== ABA2 – Xanthoxin dehydrogenase, Arabidopsis thaliana [Q9C826] ==

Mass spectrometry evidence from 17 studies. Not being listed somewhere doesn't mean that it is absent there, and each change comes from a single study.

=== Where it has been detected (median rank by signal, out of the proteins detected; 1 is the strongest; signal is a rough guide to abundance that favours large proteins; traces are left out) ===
- cell suspension culture: #1200 of 4800 (1 study)
- seed: #1500 of 7800 (1 study)
- leaf: #1500 of 3000 (3 studies, 1100 to 2500)
- root: #2800 of 7100 (4 studies, 1300 to 4800)
- seedling: #3000 of 6200 (4 studies, 2700 to 4300)
- whole plant: #4200 of 7700 (2 studies, 3100 to 5400)

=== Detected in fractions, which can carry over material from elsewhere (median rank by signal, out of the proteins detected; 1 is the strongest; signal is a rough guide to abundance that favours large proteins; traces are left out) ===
- cell suspension culture, soluble fraction: #560 of 6000 (1 study)

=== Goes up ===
- Cvi-0 vs Col-0, imbibed seeds, monosomal fraction, in seeds of Arabidopsis thaliana accession Cvi-0 vs seeds of Arabidopsis thaliana accession Col-0: 4.1× (n=3)
- Cvi-0 vs Col-0, imbibed seeds, polysomal fraction, in seeds of Arabidopsis thaliana accession Cvi-0 vs seeds of Arabidopsis thaliana accession Col-0: 3.2× (n=3)
- lon1-1 mutant vs wild type Col-0, in 8-day-old dark-grown seedlings of Arabidopsis thaliana: 1.9× (n=3)
- nitrogen starvation vs control with nitrogen, in atg5 knockout, in Arabidopsis thaliana plants: 1.7× (n=4)
- nitrogen starvation vs control with nitrogen, in atg7 knockout, in Arabidopsis thaliana plants: 1.5× (n=4)
- carbon starvation vs control with carbon, in atg8 nine-gene mutant, in Arabidopsis thaliana plants: 1.7× (n=4)